Staphylococcus aureus SAUSA300_0825, Probable nitronate monooxygenase

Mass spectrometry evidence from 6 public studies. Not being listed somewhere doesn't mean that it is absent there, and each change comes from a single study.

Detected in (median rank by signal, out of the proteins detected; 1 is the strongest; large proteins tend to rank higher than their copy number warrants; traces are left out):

• cultured cells; #1300 of 1900 (2 studies)

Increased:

• 16 h vs 3 h of growth, in secreted proteins from Staphylococcus aureus USA300 LAC cultures grown in TSB: 2.9× (n=4)
• cefazolin (16 µg/mL) vs untreated, in Staphylococcus aureus USA300 JE2 cultures in BHI broth: 2.5× (n=3)
• growth in milk vs growth on BHI, in Staphylococcus aureus JE2 (MRSA) cultures grown on agar: 1.9× (n=5)
• growth in milk vs growth on bovine serum, in Staphylococcus aureus JE2 (MRSA) cultures grown on agar: 4.9× (n=5)

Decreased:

• Stk1 (pknB) disruption vs control sdrE disruption, in Staphylococcus aureus USA300 JE2 transposon mutants grown overnight in Todd Hewitt broth: 2× (n=4)
• 500 µM 2,2-dipyridyl (6 h) vs untreated, in Staphylococcus aureus USA300 LAC wild-type cells grown in TSB: 1.6× (n=3)
• 6 µM L15 (5 h) vs DMSO, in Staphylococcus aureus USA300 Lac (JE2) cells: 5.3× (n=4)
• growth on bovine serum vs growth on BHI, in Staphylococcus aureus JE2 (MRSA) cultures grown on agar: 2.4× (n=5)